Arabidopsis thaliana PKL CHD3-type chromatin-remodeling factor PICKLE [Q9S775]

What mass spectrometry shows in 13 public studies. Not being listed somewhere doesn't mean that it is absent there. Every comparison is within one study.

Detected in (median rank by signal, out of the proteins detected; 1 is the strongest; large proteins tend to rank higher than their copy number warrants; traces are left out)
root — #3300 of 7600 (3 studies, 1800 to 4500)
seedling — #3100 of 5800 (3 studies, 2900 to 3600)
whole plant — #5200 of 10000 (1 study)
seed — #5300 of 7800 (1 study)

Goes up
pNHP2 line vs wild type [leaves of 28-day-old Arabidopsis thaliana plants]: quantified only in pNHP2 (n=3)

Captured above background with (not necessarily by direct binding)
TRB1-GFP pull-down vs EDS1-GFP background control [anti-GFP pull-downs from nuclei-enriched extracts of leaves of transgenic Arabidopsis thaliana plants]: 4-fold (n=3)
TRB3-GFP pull-down vs EDS1-GFP background control [anti-GFP pull-downs from nuclei-enriched extracts of leaves of transgenic Arabidopsis thaliana plants]: 3.7-fold (n=3)
nuclear TurboID-YFP-NLS vs wild type, both with 50 µM biotin for 3 h [streptavidin pull-downs from 5-day-old Arabidopsis thaliana seedlings]: 3.2-fold (n=3)
histone H2B-TurboID pull-down vs nuclear TurboID-YFP control [biotin-labelled streptavidin pull-downs from transgenic Arabidopsis thaliana seedlings expressing nuclear TurboID-YFP]: 5.4-fold (n=3)
AP1 pull-down vs YFP alone [GFP-trap pull-downs from nuclei of Arabidopsis thaliana shoot tissue]: 7.6-fold (n=3)
CHR4 pull-down vs YFP alone [GFP-trap pull-downs from nuclei of Arabidopsis thaliana shoot tissue]: 6.6-fold (n=3)